== Metabolites identified in leaves of untreated melon (Cucumis melo) plants ==

Leaves of melon plants were left untreated and sampled after 5 days. They served as controls in an experiment in which leaves were inoculated ('bacterized') with Pseudomonas and Bacillus strains. Leaf extracts were analysed by liquid chromatography with tandem mass spectrometry, and compounds were named by matching their fragment spectra to reference libraries, so the list covers only a small part of the leaf's metabolites.

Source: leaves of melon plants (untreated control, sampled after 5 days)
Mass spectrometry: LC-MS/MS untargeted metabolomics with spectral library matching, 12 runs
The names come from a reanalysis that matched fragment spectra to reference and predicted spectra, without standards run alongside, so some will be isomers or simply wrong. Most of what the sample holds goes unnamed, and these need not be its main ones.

{"metabolite": "Loliolide", "runs identified in": "12/12"}
{"metabolite": "Pantothenic acid", "runs identified in": "12/12"}
{"metabolite": "Sinapic acid", "runs identified in": "7/12"}
{"metabolite": "Citric acid", "runs identified in": "4/12"}
{"metabolite": "N-Acetylproline", "runs identified in": "4/12"}
{"metabolite": "Pinoresinol", "runs identified in": "3/12"}
{"metabolite": "Antheraxanthin", "runs identified in": "2/12"}

Several of the compounds come from chloroplast pigments or cell-wall chemistry. Antheraxanthin is an intermediate of the xanthophyll cycle, loliolide is a breakdown product of carotenoids, and sinapic acid and the lignan pinoresinol belong to the phenylpropanoid pathway that also supplies lignin. Citric acid and pantothenic acid, the precursor of coenzyme A, represent central metabolism.